# Phosphatidylserine decarboxylase (RHTO_03399) in Rhodotorula toruloides

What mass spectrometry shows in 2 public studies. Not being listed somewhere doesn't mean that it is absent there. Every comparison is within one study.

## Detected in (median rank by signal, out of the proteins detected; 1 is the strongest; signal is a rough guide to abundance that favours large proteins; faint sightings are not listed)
  cultured cells: no. 1200 of 3000 (2 studies, 840 to 1500)

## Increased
  120 h stationary phase vs 48 h exponential phase — Rhodotorula toruloides cells grown on xylose in batch bioreactors — 1.9x (n=3)
  168 h late stationary phase vs 48 h exponential phase — Rhodotorula toruloides cells grown on xylose in batch bioreactors — 2x (n=3)

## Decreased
  xylose vs glucose as sole carbon source — Rhodotorula toruloides CBS 14 cells grown in batch bioreactor cultures under nitrogen limitation — 1.9x (n=3)